# Tyrosine-protein kinase ZAP-70 (Zap70), Mus musculus [P43404]

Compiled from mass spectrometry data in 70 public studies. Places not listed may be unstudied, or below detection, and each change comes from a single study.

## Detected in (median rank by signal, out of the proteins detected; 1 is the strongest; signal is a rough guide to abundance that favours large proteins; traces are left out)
• activated CD4+ T cells: #190 of 4600 (2 studies)
• spleen T cells: #300 of 3300 (1 study)
• naive CD4+ T cells: #360 of 3500 (4 studies, 270 to 450)
• lymph node T cells: #560 of 7000 (1 study)
• Th2 cells: #590 of 7200 (2 studies)
• cytotoxic T cells: #570 of 6600 (5 studies, 500 to 760)
• CD4+ T cells: #560 of 6100 (9 studies, middle half 340 to 650)
• activated splenocytes: #530 of 5000 (1 study)
• γδT17 cells: #600 of 6100 (1 study)
• splenic CD4+ T cells: #340 of 1700 (1 study)
• naive CD8+ T cells: #600 of 4700 (2 studies, 460 to 740)
• CD8+ T cells: #720 of 6500 (15 studies, middle half 480 to 940)
• natural killer cells: #620 of 4600 (2 studies, 530 to 700)
• T cells: #650 of 5100 (4 studies, 330 to 1100)
• Th17 cells: #680 of 4600 (2 studies, 640 to 710)
• T-cell blasts: #650 of 4100 (1 study)
• thymus: #990 of 7800 (3 studies, 520 to 1200)
• activated T cells: #780 of 2300 (1 study)
• induced regulatory T cells: #1100 of 3800 (1 study)
• spleen: #2900 of 7100 (8 studies, middle half 2200 to 3400)
• stomach: #4100 of 7700 (1 study)
• embryonic stem cells: #3800 of 6400 (1 study)
• blood myeloid cells: #4000 of 6000 (1 study)
• brain endothelial cells: #5000 of 7200 (1 study)
• hippocampus: #5800 of 8400 (1 study)

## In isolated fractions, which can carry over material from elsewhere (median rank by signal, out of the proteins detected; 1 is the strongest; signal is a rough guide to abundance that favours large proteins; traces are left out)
• T-cell blasts, T-cell immunological synaptosomes: #240 of 3300 (1 study)
• cytotoxic T cells, extracellular vesicles: #240 of 1500 (1 study)
• T-cell blasts, exosomes: #600 of 3100 (1 study)
• induced regulatory T cells, cell surface: #650 of 2400 (1 study)

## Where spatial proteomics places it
• cytoplasm: liver

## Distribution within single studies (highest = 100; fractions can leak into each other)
• thymus 100, spleen 35, lung 2

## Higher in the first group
• DSS colitis day 10 vs healthy, in decellularized extracellular matrix of colon from mice: 1.7× (n=5)
• 4 weeks vs 1 week of age, in spleen of C57BL/6J mice: 4.8× (n=10)
• activated (CD11a-positive) vs control (CD11a-negative) CD4+ T cells, in wild-type mice, in flow-sorted splenic CD4+ T cells from Plasmodium chabaudi-infected mice at day 6 of infection: 1.7× (n=3)

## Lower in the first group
• TLR9 ligand added vs none, in wild-type B cells stimulated with anti-IgM and anti-CD40, in splenic CD23+ B cells from mice, purified and stimulated in vitro: 4.8× (n=4)
• TLR9 ligand added vs none, in Rock1 knockout B cells stimulated with anti-IgM and anti-CD40, in splenic CD23+ B cells from mice, purified and stimulated in vitro: 3.9× (n=4)

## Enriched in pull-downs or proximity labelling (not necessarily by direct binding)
• CD6-Strep-tag pull-down vs untagged wild-type control, both unstimulated, in Strep-Tactin pull-downs from long-term expanded primary CD4+ T cells of C57BL/6 mice: 9× (n=5)
• CD6-Strep-tag pull-down vs untagged wild-type control, both treated 300 s with pervanadate, in Strep-Tactin pull-downs from long-term expanded primary CD4+ T cells of C57BL/6 mice: 60× (n=9)
• CD3ζ-OST pull-down vs untagged control, unstimulated, in Strep-Tactin pull-downs from short-term expanded OT-I CD8+ T cells of mice: 160× (n=3)
• CD3ζ-OST pull-down vs untagged control, both stimulated with N4 for 30 s, in Strep-Tactin pull-downs from short-term expanded OT-I CD8+ T cells of mice: 170× (n=3)
• CD3ζ-OST pull-down vs untagged control, both stimulated with N4 for 300 s, in Strep-Tactin pull-downs from short-term expanded OT-I CD8+ T cells of mice: 460× (n=3)
• CD3ζ-OST pull-down vs untagged control, both stimulated with T4 for 30 s, in Strep-Tactin pull-downs from short-term expanded OT-I CD8+ T cells of mice: 210× (n=3); this study has 3 more such comparisons

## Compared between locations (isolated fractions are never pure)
• TIS vs parental cell lysate, in Mus musculus T-cell blasts: 5.6× higher (n=3)
• exosomes vs parental cell lysate, in Mus musculus T-cell blasts: 2× higher (n=3)
• TIS vs parental cell lysate, in Mus musculus T-cell blasts: 4.7× higher (n=3)
• thymus vs spleen, in Mus musculus: 2.4× higher (n=3)